Danio rerio BTB/POZ domain-containing protein kctd15 (kctd15)

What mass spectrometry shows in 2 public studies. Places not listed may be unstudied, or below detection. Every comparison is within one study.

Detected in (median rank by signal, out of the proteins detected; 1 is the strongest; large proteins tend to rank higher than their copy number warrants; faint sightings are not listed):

* embryo [no. 3900 of 7700 (1 study)]

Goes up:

* day 28 (late stationary phase) vs day 4 (early exponential phase) [zebrafish PAC2 embryonic cell line cultured cells]: 5.5x (n=3)
* day 18 (early stationary phase) vs day 7 (mid-exponential phase) [zebrafish PAC2 embryonic cell line cultured cells]: 4.9x (n=3)